# Mus musculus Cd9, CD9 antigen (entries 1 to 197 of 395)

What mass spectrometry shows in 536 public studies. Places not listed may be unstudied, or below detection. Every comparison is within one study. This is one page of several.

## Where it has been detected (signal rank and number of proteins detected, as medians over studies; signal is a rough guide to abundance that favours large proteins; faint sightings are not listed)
superior mesenteric artery: rank 33 of 2400 (1 study)
dorsal root ganglion: rank 89 of 7900 (3 studies, 50 to 100)
sciatic nerve: rank 86 of 5500 (6 studies, 35 to 240)
liver-recruited macrophages: rank 110 of 4600 (1 study)
cultured microglia: rank 200 of 7000 (1 study)
aortic root: rank 130 of 2400 (1 study)
circle of Willis: rank 250 of 4000 (1 study)
tenocytes: rank 310 of 6200 (1 study)
peripheral nerve: rank 240 of 2900 (1 study)
bone marrow-derived dendritic cells (Mus musculus with Murine coronavirus): rank 230 of 2600 (1 study)
mast cells: rank 390 of 6600 (1 study)
paw skin: rank 410 of 6900 (2 studies, 400 to 420)
thoracic aorta: rank 510 of 7900 (1 study)
alveolar macrophages: rank 360 of 4000 (1 study)
pancreatic cancer cells: rank 490 of 7100 (1 study)
IMG microglial cells: rank 510 of 7700 (2 studies, 370 to 660)
mini-oocytes: rank 470 of 6000 (1 study)
gonadal white adipocytes: rank 540 of 7600 (1 study)
macrophages: rank 480 of 5500 (2 studies, 290 to 670)
aorta: rank 450 of 4400 (3 studies, 400 to 890)
nucleus pulposus: rank 480 of 4300 (1 study)
pluripotent stem cells: rank 670 of 7000 (1 study)
cornea: rank 300 of 1100 (1 study)
BV-2 cells: rank 580 of 4300 (4 studies, 240 to 1300)
femur: rank 710 of 6200 (1 study)
spinal cord stem cell cultures: rank 850 of 7700 (1 study)
kidney glomerulus: rank 910 of 8800 (1 study)
subcutaneous adipose tissue: rank 770 of 6200 (2 studies, 740 to 810)
metaphase II oocytes: rank 400 of 1600 (1 study)
bone marrow-derived macrophages (Mus musculus with Mycobacterium avium): rank 460 of 2100 (1 study)
lineage-negative bone marrow cells: rank 640 of 4000 (1 study)
distal colon: rank 800 of 6000 (1 study)
oocytes: rank 640 of 3700 (3 studies, 310 to 1600)
cerebellum: rank 830 of 6000 (6 studies, 570 to 1300)
hypothalamus: rank 690 of 3900 (7 studies, 310 to 1100)
medial forebrain bundle: rank 440 of 1500 (1 study)
tendon: rank 640 of 3000 (2 studies, 460 to 810)
Neuro-2a cells: rank 980 of 6900 (3 studies, 970 to 2600)
RAW264.7 cells (Mus musculus with Streptococcus suis): rank 630 of 2800 (1 study)
pelvis: rank 930 of 6100 (1 study)
prostate: rank 660 of 3100 (2 studies, 650 to 670)
forearm bone: rank 960 of 6400 (1 study)
frontal cortex: rank 760 of 4000 (2 studies, 610 to 910)
stomach: rank 1100 of 7700 (3 studies, 950 to 3300)
germinal vesicle oocytes: rank 760 of 3800 (2 studies, 360 to 1200)
synovial fluid: rank 550 of 2000 (1 study)
forebrain: rank 1100 of 7600 (1 study)
brainstem: rank 880 of 5000 (2 studies, 700 to 1100)
glomerular endothelial cells: rank 800 of 4000 (1 study)
striatum: rank 910 of 5200 (8 studies, middle half 740 to 1900)
glomerulus: rank 1000 of 6200 (2 studies, 360 to 1700)
EpH4 cells: rank 570 of 1800 (1 study)
kidney tubules: rank 1100 of 6100 (2 studies, 870 to 1200)
microglia: rank 1000 of 5600 (10 studies, middle half 620 to 1400)
peritoneal exudate cells: rank 960 of 4700 (1 study)
muscle stem cells: rank 1100 of 5900 (2 studies, 820 to 1300)
ventral mesencephalon: rank 540 of 1500 (1 study)
bone marrow neutrophils: rank 900 of 4000 (3 studies, 510 to 2100)
CLU177 cells: rank 920 of 4100 (1 study)
cornea (Mus musculus with Homo sapiens): rank 410 of 830 (1 study)
cortico-hippocampal neurons: rank 880 of 3800 (1 study)
bone marrow-derived dendritic cells: rank 780 of 2900 (2 studies, 190 to 1400)
hematopoietic progenitor cells: rank 1200 of 6600 (1 study)
caudate putamen: rank 570 of 1500 (1 study)
skin: rank 1100 of 5400 (2 studies, 480 to 1700)
CGR8 cells: rank 1200 of 6000 (1 study)
GT1-7 cells: rank 950 of 3700 (1 study)
lung: rank 1200 of 5700 (19 studies, middle half 420 to 1800)
visceral adipose tissue: rank 1300 of 6300 (2 studies, 980 to 1600)
middle cerebral artery: rank 530 of 1100 (1 study)
soleus muscle: rank 1100 of 4800 (5 studies, 500 to 2700)
spinal cord: rank 920 of 3300 (4 studies, 640 to 1300)
bone marrow: rank 1300 of 6200 (3 studies, 830 to 3900)
ear dermis: rank 730 of 2000 (1 study)
adipose tissue: rank 1400 of 6500 (1 study)
calvaria: rank 1100 of 4600 (1 study)
full-grown oocytes: rank 980 of 3200 (2 studies, 400 to 1600)
intestinal epithelial cells: rank 1500 of 7300 (1 study)
skeletal muscle: rank 1000 of 3300 (11 studies, middle half 860 to 1500)
2-cell embryo: rank 670 of 1500 (1 study)
RAW264.7 cells: rank 1000 of 3600 (2 studies, 450 to 1600)
colon: rank 1000 of 3400 (11 studies, middle half 780 to 1200)
MII oocytes: rank 1300 of 5200 (3 studies, 920 to 3700)
blastocyst: rank 990 of 3100 (2 studies, 970 to 1000)
small mesenteric artery: rank 590 of 1100 (1 study)
embryonic stem cells: rank 1300 of 5000 (19 studies, middle half 700 to 1600)
1-cell embryo: rank 810 of 2000 (2 studies, 700 to 920)
proximal colon: rank 1400 of 5900 (1 study)
cerebrospinal fluid: rank 600 of 1100 (1 study)
spinal cord macrophages: rank 1700 of 8400 (1 study)
E0771 cells: rank 1400 of 6000 (1 study)
lymph node fibroblastic reticular cells: rank 970 of 2800 (1 study)
4-cell embryo: rank 840 of 2000 (1 study)
back skin dermis: rank 810 of 1900 (1 study)
corpus callosum: rank 1300 of 5100 (2 studies, 350 to 2300)
ileum: rank 1100 of 3600 (2 studies, 660 to 1600)
bone marrow-derived macrophages: rank 1400 of 5100 (11 studies, middle half 880 to 2200)
retina: rank 1400 of 5400 (6 studies, 890 to 4100)
intestine: rank 1500 of 6000 (4 studies, 990 to 2100)
calvarial osteoblasts: rank 1400 of 4800 (1 study)
brain endothelial cells: rank 1300 of 4300 (5 studies, 590 to 2200)
nucleus accumbens: rank 800 of 1500 (2 studies, 770 to 830)
AML12 cells: rank 1300 of 4100 (3 studies, 1100 to 1400)
brain: rank 1600 of 5800 (31 studies, middle half 970 to 2100)
C2C12 cells: rank 1600 of 6100 (2 studies, 260 to 3000)
3T3-L1 adipocytes: rank 1200 of 3000 (1 study)
embryonic fibroblasts: rank 1600 of 5500 (22 studies, middle half 1100 to 2300)
blood plasma: rank 660 of 960 (1 study)
hippocampus: rank 1400 of 4400 (32 studies, middle half 970 to 1900)
gastruloids: rank 1500 of 5000 (1 study)
spleen: rank 1800 of 7000 (10 studies, middle half 1600 to 2300)
lung tumor: rank 1600 of 5000 (2 studies, 1200 to 1900)
saliva: rank 1100 of 2700 (1 study)
ileum (Mus musculus with Schistosoma mansoni): rank 730 of 1100 (1 study)
pericytes: rank 1600 of 5000 (1 study)
skin fibroblasts: rank 1700 of 5400 (1 study)
8-cell embryo: rank 1000 of 1900 (2 studies, 890 to 1200)
Pfa1 embryonic fibroblasts: rank 1200 of 2800 (1 study)
kidney medullary cells: rank 1500 of 4200 (1 study)
brown adipose tissue: rank 1900 of 6000 (4 studies, 1500 to 2500)
renal proximal tubule cells: rank 1100 of 2000 (1 study)
right atrium: rank 1800 of 5500 (1 study)
morula: rank 1200 of 2300 (2 studies, 920 to 1400)
preosteoclasts: rank 1900 of 5600 (1 study)
thalamus: rank 1900 of 5200 (2 studies, 490 to 3200)
quadriceps muscle: rank 1800 of 4700 (2 studies, 1600 to 2000)
cecum: rank 1700 of 4200 (1 study)
lung fibroblasts: rank 2200 of 7100 (1 study)
NIH-3T3 cells: rank 1700 of 4300 (5 studies, 750 to 2400)
Hoxb8-derived macrophages: rank 1900 of 5100 (2 studies, 920 to 2900)
hippocampal neurons: rank 2300 of 7300 (2 studies, 1100 to 3400)
epididymal white adipose tissue: rank 2000 of 5500 (4 studies, 1700 to 2200)
hippocampal slice culture: rank 1100 of 1800 (1 study)
blood myeloid cells: rank 2100 of 6000 (1 study)
cerebral cortex: rank 1900 of 5000 (13 studies, middle half 1000 to 2300)
flexor digitorum brevis muscle: rank 1100 of 1700 (1 study)
pulmonary artery smooth muscle cells: rank 1300 of 2200 (1 study)
cortical thymic epithelial cells: rank 1500 of 2900 (1 study)
peritoneal mast cells: rank 1900 of 4700 (1 study)
pancreas: rank 2300 of 7400 (2 studies, 2100 to 2600)
muscle: rank 1600 of 3500 (2 studies, 1500 to 1700)
kidney: rank 2000 of 5200 (16 studies, middle half 1600 to 2700)
neural retina: rank 2000 of 5300 (1 study)
immortalized bone marrow-derived macrophages: rank 2100 of 5700 (2 studies, 1200 to 3100)
submandibular gland: rank 1800 of 3900 (1 study)
ventral tegmental area: rank 1600 of 3200 (1 study)
tibialis anterior muscle: rank 1600 of 3000 (1 study)
peritoneal macrophages: rank 2400 of 6800 (1 study)
N9 microglia: rank 2300 of 6300 (1 study)
cortical astrocytes: rank 1800 of 3900 (2 studies, 620 to 3000)
natural killer cells: rank 2000 of 4600 (1 study)
subcutaneous white adipose tissue: rank 2300 of 6100 (3 studies, 680 to 2800)
mammary tumor cells: rank 1500 of 2700 (1 study)
hippocampal graft (Homo sapiens with Mus musculus): rank 2600 of 7600 (1 study)
lung neutrophils: rank 1900 of 4000 (2 studies, 1300 to 2500)
heart left ventricle: rank 2100 of 5000 (3 studies, 1300 to 3400)
heart: rank 2100 of 4700 (13 studies, middle half 1400 to 2600)
intestinal organoids: rank 2000 of 4400 (2 studies, 1200 to 2800)
prefrontal cortex: rank 2200 of 5100 (3 studies, 1800 to 2500)
ovary: rank 2500 of 6900 (2 studies, 2300 to 2800)
neural stem cells: rank 2500 of 6500 (2 studies, 1300 to 3700)
gastric epithelial cells: rank 2000 of 4400 (1 study)
gastrocnemius muscle: rank 1900 of 3800 (4 studies, 870 to 2000)
diaphragm: rank 2400 of 6100 (1 study)
immortalized macrophages: rank 2200 of 4900 (1 study)
mIMCD3 cells: rank 2300 of 5400 (1 study)
primary myoblasts: rank 2000 of 4100 (1 study)
Hepa 1-6 cells: rank 2500 of 6100 (2 studies, 120 to 4800)
NCU10K cells: rank 1900 of 3600 (1 study)
cortical cultures (Mus musculus with Human alphaherpesvirus 1): rank 2100 of 4100 (1 study)
fibroblasts: rank 2600 of 6400 (2 studies, 1500 to 3700)
hepatocytes: rank 2700 of 6600 (3 studies, 2400 to 4200)
left atrium: rank 2500 of 5500 (1 study)
sublingual gland: rank 2100 of 3900 (1 study)
colon epithelial cells: rank 2400 of 4700 (5 studies, 1200 to 3700)
small cell lung cancer cells: rank 2600 of 5700 (1 study)
cortex: rank 2200 of 4200 (3 studies, 870 to 2300)
cardiomyocytes: rank 2600 of 5800 (2 studies, 1700 to 3500)
liver sinusoidal endothelial cells: rank 2800 of 6500 (1 study)
osteoclasts: rank 2000 of 3400 (1 study)
right ventricle: rank 2500 of 4900 (1 study)
hepatoma cells: rank 3300 of 8600 (1 study)
small intestine: rank 2800 of 6000 (2 studies, 1900 to 3600)
forepaw: rank 2100 of 3500 (1 study)
embryo: rank 2700 of 5400 (2 studies, 2300 to 3100)
cortical cultures: rank 2400 of 4200 (1 study)
back skin: rank 2200 of 3600 (1 study)
liver: rank 2900 of 5900 (24 studies, middle half 2100 to 3400)
CD4+ T cells: rank 3000 of 6600 (4 studies, 1000 to 4800)
astrocytes: rank 3100 of 6800 (2 studies, 1800 to 4400)
cardiac outflow tract: rank 3000 of 6200 (1 study)
MH22a cells: rank 3000 of 6300 (1 study)
dentate gyrus granule cell layer: rank 2400 of 3700 (1 study)
colon (Mus musculus with Citrobacter rodentium): rank 2700 of 4700 (1 study)
LLC cells: rank 2900 of 5500 (1 study)
KPK cells: rank 2400 of 3700 (1 study)
podocytes: rank 2400 of 3500 (1 study)